# TFG (Trafficking from ER to golgi regulator) in Canis lupus [A0A5F4BXE9]

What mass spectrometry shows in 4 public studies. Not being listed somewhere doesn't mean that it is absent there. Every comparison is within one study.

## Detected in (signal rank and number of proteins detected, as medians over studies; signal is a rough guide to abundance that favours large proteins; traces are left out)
- endothelial colony-forming cells  rank 670 of 7200 (1 study)

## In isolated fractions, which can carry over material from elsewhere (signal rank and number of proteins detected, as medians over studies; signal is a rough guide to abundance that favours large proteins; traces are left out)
- jejunum, mucus  rank 280 of 3500 (1 study)
- duodenum, mucus  rank 450 of 3300 (1 study)
- dog uterine stromal cells, extracellular vesicles  rank 580 of 2200 (1 study)
- proximal colon, mucus  rank 710 of 3200 (1 study)
- ileum, mucus  rank 710 of 3100 (1 study)
- distal colon, mucus  rank 840 of 3600 (1 study)
- cecum, mucus  rank 790 of 2700 (1 study)

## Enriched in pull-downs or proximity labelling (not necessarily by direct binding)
- Pals1-APEX2-EGFP with H2O2 (0 min) vs no-peroxide control, in streptavidin pull-downs of APEX2 proximity-labelled proteins from MDCK-II cells: quantified only in Pals1 0 min (n=3)